Proteome of Clostridioides difficile 630 in exponential growth in iron-replete minimal medium (rows 1–375 of 1127)

Clostridioides difficile strain 630, an anaerobic, spore-forming gut pathogen, was grown anaerobically in a chemically defined minimal medium with 14.4 µM iron. Cells were harvested in exponential growth phase without added stress, and their intracellular proteins were extracted and measured by shotgun proteomics. The study's wider aim was to see which of the organism's unusually many flavodoxins, small low-potential electron carriers that can stand in for iron-sulfur ferredoxins, are made under different conditions.

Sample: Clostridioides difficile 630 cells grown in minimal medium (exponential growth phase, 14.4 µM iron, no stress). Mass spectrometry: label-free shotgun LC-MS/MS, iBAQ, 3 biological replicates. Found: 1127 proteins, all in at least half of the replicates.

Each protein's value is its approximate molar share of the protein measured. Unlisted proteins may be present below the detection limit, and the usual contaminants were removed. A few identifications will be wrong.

rbr (Rubrerythrin) [Q18A24]: 3.1%; fliC (Flagellin) [Q18CX7]: 2.8%; tuf1 (Elongation factor Tu) [Q18CE4]: 2.4%; slpA (Precursor of the S-layer proteins) [Q183M8]: 2.3%; gapA (Glyceraldehyde-3-phosphate dehydrogenase) [Q181T9]: 2.3%; acdB (Acyl-CoA dehydrogenase, short-chain specific) [Q188I5]: 2.1%; rpmC (Large ribosomal subunit protein uL29) [Q18CG9]: 1.8%; rpsG (Small ribosomal subunit protein uS7) [Q18CF5]: 1.6%; rplU (Large ribosomal subunit protein bL21) [Q18B24]: 1.6%; rpsP (Small ribosomal subunit protein bS16) [Q18BB8]: 1.4%; CD630_16930 (Putative dinitrogenase iron-molybdenum cofactor) [Q186Q2]: 1.3%; rbo (Rubredoxin oxidoreductase (Desulfoferrodoxin)) [Q18A22]: 1.2%; rpsJ (Small ribosomal subunit protein uS10) [Q18CF6]: 1.2%; rpsI (Small ribosomal subunit protein uS9) [Q18CJ5]: 1.1%; eno (Enolase) [Q181T5]: 1.1%; tpi (Triosephosphate isomerase) [Q181T6]: 1.1%; CD630_01150 (Putative 4Fe-4S ferredoxin, iron-sulfur binding domain protein, delta subunit) [Q18CK1]: 1.1%; rplX (Large ribosomal subunit protein uL24) [Q18CG6]: 1.1%; rplE (50S ribosomal protein L5) [Q18CH2]: 1.1%; etfB1 (Beta-subunit of electron transfer flavoprotein) [Q188I4]: 1.1%; cspB (Cold shock protein CspB) [Q18BL9]: 1%; etfA1 (Alpha-subunit of electron transfer flavoprotein) [Q188I8]: 1%; hadA (Isocaprenoyl-CoA:2-hydroxyisocaproate CoA-transferase) [Q188I3]: 1%; prdA (D-proline reductase proprotein prdA) [Q17ZY9]: 1%.
fusA (Elongation factor G) [Q18CF4]: 0.95%; rplO (Large ribosomal subunit protein uL15) [Q18CH7]: 0.93%; CD630_32370 (Proline racemase) [Q17ZY4]: 0.93%; adhE1 (Aldehyde-alcohol dehydrogenase) [Q184F6]: 0.93%; pfo (Pyruvate-ferredoxin oxidoreductase) [Q183B6]: 0.93%; rpsD (Small ribosomal subunit protein uS4) [Q18CI6]: 0.92%; fba (Fructose-1,6-bisphosphate aldolase) [Q188J1]: 0.92%; hupA (Non-specific DNA-binding protein HBsu signal recognition particle-like (SRP) component) [Q180Z4]: 0.9%; thlA (Acetyl-CoA acetyltransferase) [Q18AR0]: 0.89%; ldhA (D-lactate dehydrogenase) [Q188H7]: 0.88%; rpsK (Small ribosomal subunit protein uS11) [Q18CI7]: 0.86%; rplS (Large ribosomal subunit protein bL19) [Q18BC1]: 0.83%; rplJ (Large ribosomal subunit protein uL10) [Q18CE8]: 0.81%; rplF (Large ribosomal subunit protein uL6) [Q18CH5]: 0.78%; rpsM (Small ribosomal subunit protein uS13) [Q18CI0]: 0.73%; rplC (Large ribosomal subunit protein uL3) [Q18CG0]: 0.73%; prdB (Proline reductase (Selenocysteine)) [Q17ZY6]: 0.68%; hadB (Subunit of oxygen-sensitive 2-hydroxyisocaproyl-CoA dehydratase B) [Q188I1]: 0.67%; CD630_08730 (ABC-type transport system, sugar-family extracellular solute-binding protein) [Q18A65]: 0.67%; groES (Co-chaperonin GroES) [Q18CT6]: 0.67%; rpmD (Large ribosomal subunit protein uL30) [Q18CH8]: 0.63%; rpsH (Small ribosomal subunit protein uS8) [Q18CH0]: 0.61%; CD630_26130 (Putative peptidase, M24 family) [Q182U6]: 0.61%; rplD (50S ribosomal protein L4) [Q18CF9]: 0.56%.
rpsS (Small ribosomal subunit protein uS19) [Q18CG2]: 0.52%; rplV (Large ribosomal subunit protein uL22) [Q18CG1]: 0.52%; CD630_01180 (Putative ferredoxin/flavodoxin oxidoreductase,gamma subunit) [Q18CK6]: 0.52%; rpmA (Large ribosomal subunit protein bL27) [Q18B22]: 0.5%; rplM (Large ribosomal subunit protein uL13) [Q18CJ1]: 0.48%; CD630_32320 (UPF0597 protein CD630_32320) [Q17ZX7]: 0.48%; hbd (3-hydroxybutyryl-CoA dehydrogenase) [Q18AQ7]: 0.47%; CD630_01160 (Putative ferredoxin/flavodoxin oxidoreductase,alpha subunit) [Q18CK8]: 0.47%; CD630_36640 (Putative aminotransferase) [Q181R8]: 0.46%; rpsO (Small ribosomal subunit protein uS15) [Q18BI0]: 0.46%; rpsC (Small ribosomal subunit protein uS3) [Q18CG5]: 0.46%; rplP (Large ribosomal subunit protein uL16) [Q18CG4]: 0.45%; rplA (Large ribosomal subunit protein uL1) [Q18CE9]: 0.45%; rplB (Large ribosomal subunit protein uL2) [Q18CG3]: 0.42%; hadC (Subunit of oxygen-sensitive 2-hydroxyisocaproyl-CoA dehydratase C) [Q188I6]: 0.42%; CD630_04890 (Putative phosphoribosylaminoimidazole-succinocarboxamide synthetase) [Q188T0]: 0.42%; rplR (Large ribosomal subunit protein uL18) [Q18CH4]: 0.41%; rpsU (Small ribosomal subunit protein bS21) [Q182D5]: 0.4%; purC (Phosphoribosylaminoimidazole-succinocarboxamide synthase) [Q18CV5]: 0.39%; CD630_25130 (Putative translation inhibitor endoribonuclease) [Q182K0]: 0.39%; CD630_17930 (Putative oxidoreductase) [Q187A1]: 0.37%; gluD (Glutamate dehydrogenase) [Q18CS0]: 0.37%; ackA (Acetate kinase) [Q18B36]: 0.37%; tsf (Elongation factor Ts) [Q185S9]: 0.37%.
rpsB (Small ribosomal subunit protein uS2) [Q185S8]: 0.35%; rplT (Large ribosomal subunit protein bL20) [Q189N4]: 0.35%; CD630_26830 (Phosphate propanoyltransferase) [Q183B8]: 0.34%; pgk (Phosphoglycerate kinase) [Q181T8]: 0.34%; tkt (Transketolase, central and C-terminal (Sedoheptulose-7-phosphate:D-glyceraldehyde-3-phosphate glycolaldehydetransferase)) [Q185J5]: 0.33%; CD630_15240 (Putative rubrerythrin) [Q18C45]: 0.33%; tig (Trigger factor) [Q180E9]: 0.32%; ptsH (PTS system, HPr protein) [Q183J2]: 0.32%; rpsL (Small ribosomal subunit protein uS12) [Q18CF2]: 0.31%; groEL (Chaperonin GroEL) [Q18CT5]: 0.31%; proS2 (Proline--tRNA ligase 2) [Q18CD7]: 0.3%; rpsE (Small ribosomal subunit protein uS5) [Q18CH3]: 0.3%; rpsR (Small ribosomal subunit protein bS18) [Q181R4]: 0.29%; pycA (Pyruvate carboxylase) [Q18CA4]: 0.29%; rpoA (DNA-directed RNA polymerase subunit alpha) [Q18CI5]: 0.27%; hadI (Activator of 2-hydroxyisocaproyl-CoA dehydratase) [Q188I2]: 0.27%; purH (Bifunctional purine biosynthesis protein PurH) [Q18CW0]: 0.26%; pyk (Pyruvate kinase) [Q180P2]: 0.26%; aspB (Aminotransferase) [Q18BK6]: 0.25%; speE (Polyamine aminopropyltransferase) [Q18A85]: 0.25%; thiC (Phosphomethylpyrimidine synthase) [Q186R0]: 0.25%; rpsF (Small ribosomal subunit protein bS6) [Q181R5]: 0.25%; bcd2 (Butyryl-CoA dehydrogenase) [Q18AQ1]: 0.24%; etfA3 (Electron transfer flavoprotein subunit alpha) [Q18AQ5]: 0.24%.
plfB (Formate acetyltransferase (Pyruvate formate-lyase)) [Q189V5]: 0.24%; buk (Probable butyrate kinase) [Q18CK3]: 0.24%; purG (Phosphoribosylformylglycinamidine cyclo-ligase) [Q18CW2]: 0.23%; grdE (Glycine reductase complex component B subunits alpha and beta (Selenoprotein PB alpha/beta)) [Q185M5]: 0.23%; ppiB (Peptidyl-prolyl cis-trans isomerase) [Q18D70]: 0.22%; clpP1 (ATP-dependent Clp protease proteolytic subunit) [Q180F0]: 0.22%; CD630_08280 (Putative oxidative stress glutamate synthase) [Q18A21]: 0.22%; pepD (Peptidase D, aminoacyl-histidine dipeptidase) [Q189Q4]: 0.22%; CD630_03920 (Putative radical SAM-family protein) [Q188H9]: 0.21%; purL (Phosphoribosylformylglycinamidine synthase) [Q18CW3]: 0.21%; rplK (Large ribosomal subunit protein uL11) [Q18CE5]: 0.21%; purE (N5-carboxyaminoimidazole ribonucleotide mutase) [Q18CV6]: 0.21%; CD630_01170 (Putative ferredoxin/flavodoxin oxidoreductase,beta subunit) [Q18CK7]: 0.21%; rplQ (Large ribosomal subunit protein bL17) [Q18CI8]: 0.2%; grdB (Glycine reductase complex component B gamma subunit (Selenocysteine)) [Q185M3]: 0.2%; rplN (Large ribosomal subunit protein uL14) [Q18CG7]: 0.2%; CD630_25320 (Aminotransferase, alanine--glyoxylate transaminase) [Q182L9]: 0.19%; purD (Phosphoribosylamine--glycine ligase) [Q18CW4]: 0.19%; etfB3 (Electron transfer flavoproteins subunit beta) [Q18AQ6]: 0.19%; dapH (2,3,4,5-tetrahydropyridine-2,6-dicarboxylate N-acetyltransferase) [Q17ZX2]: 0.18%; CD630_06720 (GTP cyclohydrolase 1 type 2 homolog) [Q189L6]: 0.18%; rplL (Large ribosomal subunit protein bL12) [Q18CE7]: 0.18%; CD630_08070 (Uncharacterized protein) [Q18A06]: 0.18%; codY (GTP-sensing transcriptional pleiotropic repressor CodY) [Q18BE1]: 0.18%.
dnaK (Chaperone protein DnaK) [Q182E8]: 0.18%; frr (Ribosome-recycling factor) [Q185S5]: 0.18%; hpf (Ribosome hibernation promoting factor) [Q18CN1]: 0.18%; rpmB (Large ribosomal subunit protein bL28) [Q182Q0]: 0.18%; hfq (RNA-binding protein Hfq) [Q187T2]: 0.17%; terD1 (Tellurium resistance protein terD1) [Q186J1]: 0.17%; atpD (ATP synthase subunit beta) [Q180W5]: 0.17%; rplW (Large ribosomal subunit protein uL23) [Q18CF8]: 0.17%; purF (Amidophosphoribosyltransferase) [Q18CV9]: 0.17%; glmS (Glutamine--fructose-6-phosphate aminotransferase [isomerizing]) [Q18CK9]: 0.17%; prdC (Putative electron transfer protein) [Q17ZZ2]: 0.16%; CD630_07900 (Putative hydrolase, NUDIX family) [Q189Y6]: 0.16%; CD630_19930 (Putative decarboxylase) [Q187V4]: 0.15%; dapA3 (4-hydroxy-tetrahydrodipicolinate synthase) [Q17ZX0]: 0.15%; atpA (ATP synthase subunit alpha) [Q180W8]: 0.15%; rplI (Large ribosomal subunit protein bL9) [Q181R0]: 0.15%; CD630_30280 (Putative phosphosugar isomerase) [Q184L7]: 0.14%; CD630_35710 (SEC-C domain-containing protein) [Q181H5]: 0.14%; CD630_15360 (Ferredoxin--NADP(+) reductase subunit alpha) [Q18C55]: 0.14%; CD630_02870 (PTS system, mannose/fructose/sorbose IIB component) [Q18D28]: 0.14%; ssb1 (Single-stranded DNA-binding protein) [Q181R6]: 0.14%; aspC (Aminotransferase) [Q18CJ7]: 0.14%; guaA (GMP synthase [glutamine-hydrolyzing]) [Q18CT8]: 0.13%; rpsQ (Small ribosomal subunit protein uS17) [Q18CG8]: 0.13%.
gpmI (2,3-bisphosphoglycerate-independent phosphoglycerate mutase) [Q181T7]: 0.13%; CD630_07950 (Probable transcriptional regulatory protein CD630_07950) [Q189Y9]: 0.13%; CD630_08740 (ABC-type transport system, sugar-family ATP-binding protein) [Q18A68]: 0.13%; asnC (Asparagine--tRNA ligase) [Q185B5]: 0.13%; prs (Ribose-phosphate pyrophosphokinase) [Q181B3]: 0.13%; tdcB (Threonine dehydratase II) [Q182J9]: 0.13%; pfkA (ATP-dependent 6-phosphofructokinase) [Q180P4]: 0.13%; trxB3 (Thioredoxin reductase) [Q185M7]: 0.13%; mreB2 (Rod shape-determining protein MreB) [Q18B05]: 0.12%; adk (Adenylate kinase) [Q18CH9]: 0.12%; tal (Probable transaldolase) [Q185K3]: 0.12%; hemB (Delta-aminolevulinic acid dehydratase) [Q180R7]: 0.12%; dapA2 (4-hydroxy-tetrahydrodipicolinate synthase) [Q17ZW8]: 0.12%; metK (S-adenosylmethionine synthase) [Q18CL7]: 0.12%; CD630_00170 (Nucleoid-associated protein CD630_00170) [Q18CA3]: 0.12%; guaB (Inositol-5-monophosphate dehydrogenase (IMP dehydrogenase) (IMPDH) (IMPD)) [Q185K9]: 0.12%; CD630_13570 (Peptidylprolyl isomerase) [Q18BM5]: 0.12%; ptsI (Phosphoenolpyruvate-protein phosphotransferase) [Q183J1]: 0.12%; cysK (O-acetyl-serine thiol-lyase A (O-acetyl-sulfhydrylase)(OAS-TL)) [Q186F0]: 0.12%; fabK (Enoyl-(Acyl-carrier-protein) reductase II) [Q18B39]: 0.12%; fabD (Malonyl CoA-acyl carrier protein transacylase) [Q18B46]: 0.12%; purB (Adenylosuccinate lyase) [Q18BJ9]: 0.11%; ppaC (Putative inorganic pyrophosphatase) [Q18D73]: 0.11%; CD630_02900 (L-2-amino-thiazoline-4-carboxylic acid hydrolase) [Q18D34]: 0.11%.
norV (Anaerobic nitric oxide reductase flavorubredoxin (FlRd) (FlavoRb)) [Q18B19]: 0.1%; nadA (Quinolinate synthase) [Q185P4]: 0.1%; aspB1 (Putative glutamate synthase) [Q18C58]: 0.1%; ptb (Phosphate butyryltransferase) [Q18CK4]: 0.1%; nadE (NH(3)-dependent NAD(+) synthetase) [Q189Z0]: 0.1%; pgi (Glucose-6-phosphate isomerase) [Q180C9]: 0.1%; thiG (Thiazole synthase) [Q186R1]: 0.1%; fabF (3-oxoacyl-[acyl-carrier-protein] synthase 2) [Q18B43]: 0.099%; CD630_19530 (Coenzyme F420:L-glutamate ligase-like domain-containing protein) [Q187R2]: 0.099%; pyrE (Orotate phosphoribosyltransferase) [Q18CS5]: 0.099%; CD630_12470 (Zinc ribbon domain-containing protein) [Q18BA8]: 0.098%; rex (Redox-sensing transcriptional repressor Rex) [Q18CR5]: 0.098%; CD630_12000 (Asp23/Gls24 family envelope stress response protein) [Q18B62]: 0.096%; fhs (Formate--tetrahydrofolate ligase) [Q189R2]: 0.095%; CD630_30060 (Alcohol dehydrogenase) [Q184J7]: 0.093%; rpoB (DNA-directed RNA polymerase subunit beta) [Q18CF1]: 0.093%; purA (Adenylosuccinate synthetase) [Q181Q7]: 0.09%; CD630_30270 (PTS system, glucose-like IIA component) [Q184L4]: 0.09%; greA (Transcription elongation factor GreA) [Q181F4]: 0.089%; CD630_27050 (Putative amidohydrolase) [Q183D9]: 0.089%; pip (Proline iminopeptidase) [Q184M8]: 0.087%; hisA (1-(5-phosphoribosyl)-5-[(5-phosphoribosylamino)methylideneamino] imidazole-4-carboxamide isomerase) [Q18C71]: 0.086%; ftsZ (Cell division protein FtsZ) [Q182X9]: 0.086%; dapB1 (4-hydroxy-tetrahydrodipicolinate reductase) [Q17ZX1]: 0.085%.
ribBA (Riboflavin biosynthesis protein RibBA) [Q186Q4]: 0.085%; rpe1 (Ribulose-phosphate 3-epimerase) [Q182R3]: 0.082%; clpX (ATP-dependent Clp protease ATP-binding subunit ClpX) [Q180E8]: 0.081%; CD630_25620 (Asp23/Gls24 family envelope stress response protein) [Q182Q1]: 0.079%; tyrS (Tyrosine--tRNA ligase) [Q18C40]: 0.078%; eam (Glutamate 2,3-aminomutase) [Q185C5]: 0.077%; CD630_08120 (Putative universal stress protein A (UspA)) [Q18A09]: 0.075%; CD630_22590 (Cupin domain protein) [Q185D2]: 0.075%; cysS (Cysteine--tRNA ligase) [Q18CD5]: 0.074%; rpiB2 (Ribose-5-phosphate isomerase 2) [Q180X7]: 0.073%; CD630_17300 (Iron-sulfur cluster carrier protein) [Q186T9]: 0.072%; CD630_14740 (Putative rubrerythrin (Rr)) [Q18BZ4]: 0.072%; asd (Aspartate-semialdehyde dehydrogenase) [Q17ZW9]: 0.072%; iunH (Putative nucleoside hydrolase, IUNH family) [Q186N9]: 0.071%; infC (Translation initiation factor IF-3) [Q189N1]: 0.071%; CD630_19430 (Uncharacterized protein) [Q187Q3]: 0.07%; glyS (Glycine--tRNA ligase beta subunit) [Q182B8]: 0.07%; alr2 (Alanine racemase) [Q180W0]: 0.07%; sdaB (L-serine dehydratase) [Q17ZW7]: 0.07%; efp (Elongation factor P) [Q18BA9]: 0.069%; CD630_16390 (Putative tellurite associated resistance protein) [Q186J3]: 0.069%; glyQ (Glycine--tRNA ligase alpha subunit) [Q182B9]: 0.068%; htpG (Heat shock protein 90 (Heat shock protein HtpG)(High temperature protein G)) [Q18D10]: 0.068%; glyA (Serine hydroxymethyltransferase) [Q183G0]: 0.067%.
buk2 (Probable butyrate kinase) [Q181W4]: 0.067%; CD630_13530 (Pyridoxal kinase) [Q18BM1]: 0.067%; rpoC (DNA-directed RNA polymerase subunit beta') [Q18CF3]: 0.066%; CD630_10860 (Putative peptidase, M20D family) [Q18AU1]: 0.065%; CD630_35210 (Putative peptidase T, M20B family) [Q181C0]: 0.064%; rpiB1 (Ribose-5-phosphate isomerase B1 (Phosphoriboisomerase B)) [Q185J3]: 0.064%; rpoZ (DNA-directed RNA polymerase subunit omega) [Q182S6]: 0.063%; fabG (3-oxoacyl-[acyl-carrier protein] reductase (3-ketoacyl-acyl carrier protein reductase)) [Q18B45]: 0.063%; nusG (Transcription termination/antitermination protein NusG) [Q18CE6]: 0.062%; CD630_08410 (5-aminoimidazole-4-carboxamide ribonucleotide transformylase) [Q18A34]: 0.061%; infB (Translation initiation factor IF-2) [Q18BH4]: 0.06%; CD630_33550 (Putative nitroreductase) [Q180K0]: 0.06%; hisI (Histidine biosynthesis bifunctional protein HisIE) [Q18C73]: 0.06%; tkt1 (Transketolase, N-terminal (Sedoheptulose-7-phosphate:D-glyceraldehyde-3-phosphate glycolaldehydetransferase)) [Q185J6]: 0.06%; trxA2 (Thioredoxin) [Q185M8]: 0.06%; CD630_20680 (ABC-type transport system, ATP-binding protein) [Q188D7]: 0.06%; pyrK (Dihydroorotate dehydrogenase electron transfer subunit) [Q18CS7]: 0.059%; CD630_09760 (Putative phage protein) [Q183Y1]: 0.058%; trxA (Thioredoxin) [Q186P6]: 0.058%; CD630_19700 (Putative enzyme, cyclase family) [Q187T1]: 0.057%; thrS (Threonine--tRNA ligase) [Q189B8]: 0.057%; CD630_10050 (Putative NAD-dependent malic enzyme) [Q18AK8]: 0.057%; CD630_30990 (Peptidase M20 domain-containing protein 2) [Q184T6]: 0.057%; CD630_14590 (Putative 5-nitroimidazole antibiotic resistance protein) [Q18BX7]: 0.055%.
carB1 (Carbamoyl-phosphate synthase large chain) [Q181J0]: 0.055%; csrA (Translational regulator CsrA) [Q18CX3]: 0.055%; ermB (Ribosomal RNA adenine N-6-methyltransferase (Erythromycin resistance protein)) [Q187X3]: 0.055%; cwp2 (Cell wall binding protein cwp2) [Q183M5]: 0.054%; CD630_27420 (Putative hydrolase beta-lactamase-like) [Q183H6]: 0.053%; CD630_11900 (Putative acetyltransferase) [Q18B56]: 0.052%; aspS (Aspartate--tRNA ligase) [Q183H4]: 0.052%; grdC (Glycine reductase complex component C subunit beta (Protein PC beta)) [Q185M4]: 0.051%; asnA (Aspartate--ammonia ligase) [Q183C9]: 0.051%; pyrB (Aspartate carbamoyltransferase catalytic subunit) [Q18CS8]: 0.051%; iscS2 (Cysteine desulfurase IscS) [Q18BE4]: 0.05%; nadB (L-aspartate oxidase (Quinolinate synthetase B)) [Q185P0]: 0.05%; glnA (Glutamine synthetase) [Q18BL0]: 0.049%; prfA (Peptide chain release factor 1) [Q180Y2]: 0.049%; rpsA (30S ribosomal protein S1) [Q18AI4]: 0.049%; gltX (Glutamate--tRNA ligase) [Q18CD6]: 0.049%; CD630_23180 (Putative phosphohexomutase) [Q185J2]: 0.049%; CD630_21200 (Putative 2-nitropropane dioxygenase) [Q185Q7]: 0.048%; CD630_26230 (Pyridoxal phosphate homeostasis protein) [Q182V8]: 0.048%; glmM (Phosphoglucosamine mutase) [Q18CL0]: 0.047%; pyrF (Orotidine 5-phosphate decarboxylase) [Q181J5]: 0.047%; cspA (Cold shock protein) [Q18A83]: 0.047%; metG (Methionine--tRNA ligase) [Q181D9]: 0.047%; CD630_02430 (Flagella glycosylation methyltransferase domain protein) [Q18CY1]: 0.047%.
atpC1 (ATP hydrolase epsilon chain) [Q180W6]: 0.046%; xpt (Xanthine phosphoribosyltransferase) [Q185K4]: 0.046%; fapR (Transcriptional regulator, DeoR family (Fatty acid and phospholipid biosynthesis regulator)) [Q18B42]: 0.046%, detected in 2 of 3; dnaN (Beta sliding clamp) [Q18C88]: 0.045%; ileS (Isoleucine--tRNA ligase) [Q182V2]: 0.045%; spoVG (Putative septation protein SpoVG) [Q181B5]: 0.045%; CD630_17640 (Putative phenylalanyl-tRNA synthetase beta chain) [Q186X2]: 0.044%; CD630_05190 (Transporter gate domain protein) [Q188W4]: 0.044%; CD630_16840 (Putative radical SAM superfamily protein) [Q186P0]: 0.043%; birA (Bifunctional ligase/repressor BirA) [Q181F8]: 0.043%, detected in 2 of 3; fabH (Beta-ketoacyl-[acyl-carrier-protein] synthase III) [Q18B40]: 0.042%; leuS (Leucine--tRNA ligase) [Q182K8]: 0.042%; nrdD (Anaerobic ribonucleoside triphosphate reductase) [Q18CJ6]: 0.042%; dtd (D-aminoacyl-tRNA deacylase) [Q183H9]: 0.042%; upp (Uracil phosphoribosyltransferase) [Q180X8]: 0.041%; ribH (6,7-dimethyl-8-ribityllumazine synthase) [Q186Q5]: 0.041%, detected in 2 of 3; crt2 (3-hydroxybutyryl-CoA dehydratase (Crotonase)) [Q18AQ8]: 0.04%; alaS (Alanine--tRNA ligase) [Q18BE7]: 0.04%; CD630_18950 (Putative membrane protein) [Q187K4]: 0.04%; CD630_23960 (Flavin reductase like domain-containing protein) [Q181Y2]: 0.04%; CD630_26260 (UPF0210 protein CD630_26260) [Q182V9]: 0.04%; CD630_32430 (Uncharacterized protein) [Q17ZY5]: 0.04%, detected in 2 of 3; hisH (Imidazole glycerol phosphate synthase subunit HisH) [Q18C72]: 0.039%; CD630_08100 (Putative flavodoxin/nitric oxide synthase) [Q18A03]: 0.039%.
CD630_28420 (Nitrilase (Carbon-nitrogen hydrolase)) [Q183S8]: 0.039%; valS (Valine--tRNA ligase) [Q180A1]: 0.039%; murA (UDP-N-acetylglucosamine 1-carboxyvinyltransferase) [Q18CL1]: 0.039%; CD630_02420 (Putative nucleoside triphosphate transferase) [Q18CY2]: 0.039%; grdD (Glycine reductase complex component C subunit alpha (Protein PC alpha)) [Q185M1]: 0.038%; prdD (Proline reductase PrdD) [Q17ZY7]: 0.037%; pheS (Phenylalanine--tRNA ligase alpha subunit) [Q189P4]: 0.037%; CD630_10830 (PTS system, IIB component) [Q18AT4]: 0.037%; terD3 (Tellurium resistance protein terD3) [Q187B0]: 0.037%; accC (Biotin carboxylase) [Q187P8]: 0.037%; CD630_14960 (DUF1002 domain-containing protein) [Q18C18]: 0.037%; bglA7 (6-phospho-beta-glucosidase, bglA7) [Q184X3]: 0.037%; tetM (Tetracycline resistance protein Tn5397) [Q188V1]: 0.036%; pnp (Polyribonucleotide nucleotidyltransferase) [Q18BI4]: 0.036%; hcp (Hydroxylamine reductase) [Q185V5]: 0.036%; tkt2 (Transketolase, pyridine binding subunit) [Q180V8]: 0.036%; CD630_21100 (Transaldolase) [Q185P9]: 0.036%; CD630_28430 (Putative zinc-binding dehydrogenase) [Q183S7]: 0.036%; fliW (Flagellar assembly factor FliW) [Q18CX4]: 0.036%; CD630_28010 (Preprotein translocase, yajc subunit) [Q183N6]: 0.036%; CD630_32890 (Uncharacterized protein) [Q180D2]: 0.035%; FlbD (Flagellar protein FlbD) [Q18CZ3]: 0.035%; CD630_00930 (Ribosomal protein L14E/L6E/L27E-like) [Q18CI3]: 0.035%; hpt (Hypoxanthine phosphoribosyltransferase) [Q183C4]: 0.035%.
CD630_35440 (Transcriptional regulator, AsnC/Lrp family) [Q181E4]: 0.035%; CD630_08750 (ABC-type transport system, sugar-family permease) [Q18A67]: 0.034%; murC (UDP-N-acetylmuramate--L-alanine ligase) [Q181B7]: 0.034%; CD630_21810 (Putative alpha/beta hydrolase) [Q185W9]: 0.034%; CD630_22610 (Putative peptidase, M24 family) [Q185D0]: 0.034%; ptsG-BC (PTS system, glucose-specific IIBC component) [Q183A0]: 0.034%; lysS (Lysine--tRNA ligase) [Q181F2]: 0.033%; flgE (Flagellar basal body protein) [Q18CZ4]: 0.032%; CD630_14940 (Transcriptional regulator, HTH-type) [Q18C15]: 0.032%; CD630_25720 (Putative nitroreductase) [Q182R2]: 0.031%; nadC (Nicotinate-nucleotide pyrophosphorylase) [Q185P1]: 0.031%; fliD (Flagellar hook-associated protein 2) [Q18CX9]: 0.031%; fumA (Fumarate hydratase class I, subunit A) [Q18AK2]: 0.031%; dapG (Aspartokinase) [Q18BI5]: 0.031%; cmk (Cytidylate kinase) [Q187C4]: 0.03%; CD630_27160 (Uncharacterized protein) [Q183F1]: 0.03%; hisF (Imidazole glycerol phosphate synthase subunit HisF) [Q18C74]: 0.03%; rpsT (Small ribosomal subunit protein bS20) [Q182G1]: 0.03%; hisS (Histidine--tRNA ligase) [Q183H5]: 0.029%; terD (Tellurium resistance protein terD) [Q186I7]: 0.029%; gtaB (UTP--glucose-1-phosphate uridylyltransferase) [Q183E9]: 0.029%; secA1 (Protein translocase subunit SecA 1) [Q18CN0]: 0.029%; galE (UDP-glucose 4-epimerase) [Q183E8]: 0.028%; CD630_35700 (Putative peptidase, M19 family) [Q181H2]: 0.028%.
cfa (Cyclopropane-fatty-acyl-phospholipid synthase) [Q18CS1]: 0.027%; rpsZ (Small ribosomal subunit protein uS14) [Q18CH1]: 0.027%; nusA (Transcription termination/antitermination protein NusA) [Q18BH2]: 0.027%; secA2 (Protein translocase subunit SecA 2) [Q183M9]: 0.027%; serS1A (Serine--tRNA ligase) [Q183S4]: 0.027%; serS1 (Serine--tRNA ligase) [Q18C97]: 0.027%; CD630_24340 (DUF4342 domain-containing protein) [Q182C1]: 0.027%; minD (Site-determining protein) [Q18B12]: 0.027%; grpE (Protein GrpE) [Q182F1]: 0.027%; CD630_20610 (LUD domain-containing protein) [Q188D0]: 0.027%; cynT (Carbonic anhydrase) [Q186A4]: 0.027%; CD630_08360 (Putative acetyltransferase) [Q18A31]: 0.027%; fliS1 (Flagellar secretion chaperone FliS) [Q18CX2]: 0.027%; spo0A (Stage 0 sporulation protein A homolog) [Q18B74]: 0.027%; CD630_05440 (Putative ornithine cyclodeaminase) [Q188Y6]: 0.026%; oppA (ABC-type transport system, oligopeptide-family extracellular solute-binding protein) [Q18A51]: 0.026%; gabT (4-aminobutyrate aminotransferase) [Q185U6]: 0.026%; mgsA (Methylglyoxal synthase) [Q18B16]: 0.026%; CD630_14170 (Putative ATP-binding protein) [Q18BT6]: 0.026%; CD630_10720 (M18 family aminopeptidase) [Q18AS5]: 0.025%; ccpA (Transcriptional regulator, LacI family) [Q18AR8]: 0.025%; CD630_09940 (Putative serine-pyruvate aminotransferase) [Q18AJ4]: 0.025%; thiH (Thiamine biosynthesis protein ThiH) [Q186R5]: 0.025%; hisB (Imidazoleglycerol-phosphate dehydratase) [Q18C69]: 0.025%.
CD630_03300 (Phospholipase, patatin family) [Q18D71]: 0.025%; CD630_26920 (Putative threonine-phosphate decarboxylase) [Q183C6]: 0.025%; CD630_31030 (PTS system, glucose-like IIA component) [Q184U0]: 0.025%; cbiK (Sirohydrochlorin cobaltochelatase) [Q180S2]: 0.025%; der (GTPase Der) [Q182W6]: 0.025%; CD630_08400 (Putative isomerase/hydrolase) [Q18A35]: 0.024%; sseA (3-mercaptopyruvate sulfurtransferase) [Q18C56]: 0.024%; glnS (Glutamine--tRNA ligase) [Q188C8]: 0.024%; cobT (Nicotinate-nucleotide--dimethylbenzimidazole phosphoribosyltransferase) [Q180T6]: 0.024%; CD630_13920 (Putative endoribonuclease) [Q18BR0]: 0.024%, detected in 2 of 3; terD4 (Tellurium resistance protein terD4) [Q187A9]: 0.024%; CD630_02410 (Flagella glycosylation phosphoserine phosphatase) [Q18CY3]: 0.024%; pheT (Phenylalanine--tRNA ligase beta subunit) [Q189P6]: 0.024%; CD630_25020 (Putative pyridoxal phosphate-dependent transferase) [Q182I8]: 0.024%; fabZ (3-hydroxyacyl-[acyl-carrier-protein] dehydratase FabZ) [Q18CL9]: 0.023%.

Enzymes of Stickland amino-acid fermentation rank high, including the proline reductase subunits PrdA and PrdB and the HadA and HadB enzymes of leucine reduction, alongside pyruvate-ferredoxin oxidoreductase, electron transfer flavoprotein and glycolytic enzymes. The oxygen-detoxifying proteins rubrerythrin and desulfoferrodoxin are also near the top, as are the surface proteins flagellin and the S-layer precursor. Values are each protein's estimated share of total measured protein mass, not absolute amounts.